g3bp2b – Uncharacterized protein LOC406683, Danio rerio [Q4V942]

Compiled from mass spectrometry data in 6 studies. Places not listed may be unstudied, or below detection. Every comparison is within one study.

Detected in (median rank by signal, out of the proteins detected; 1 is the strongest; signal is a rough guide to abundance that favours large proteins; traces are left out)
- PAC2 cells  #620 of 6400 (1 study)
- embryo  #600 of 3800 (1 study)
- larval trunk  #1800 of 5700 (1 study)
- endothelial cells  #1100 of 2000 (1 study)
- larva  #2700 of 6000 (1 study)
- liver  #3600 of 5200 (1 study)

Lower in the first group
- day 28 (late stationary phase) vs day 4 (early exponential phase), in zebrafish PAC2 embryonic cell line cultured cells: 1.6x (n=3)
- day 18 (early stationary phase) vs day 7 (mid-exponential phase), in zebrafish PAC2 embryonic cell line cultured cells: 1.5x (n=3)